# Chlamydomonas reinhardtii CGL77, Conserved in the Green Lineage___(1 of 2) 2.1.2.10 - Aminomethyltransferase / Tetrahydrofolate aminomethyltransferase

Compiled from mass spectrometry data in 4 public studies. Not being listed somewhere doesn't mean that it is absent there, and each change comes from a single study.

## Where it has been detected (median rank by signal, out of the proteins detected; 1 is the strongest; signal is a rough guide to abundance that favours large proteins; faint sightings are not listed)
cultured cells [#1800 of 2800 (3 studies, 960 to 2000)]

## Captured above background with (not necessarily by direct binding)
anti-HA pull-downs from Chlamydomonas reinhardtii cells | HA-tagged uL5 pull-down (chloramphenicol) vs untagged control pull-down | quantified only in uL5 chloramphenicol (n=3)
anti-HA pull-downs from Chlamydomonas reinhardtii cells | HA-tagged uS3 pull-down (chloramphenicol) vs wild-type untagged control pull-down | quantified only in uS3 chloramphenicol (n=3)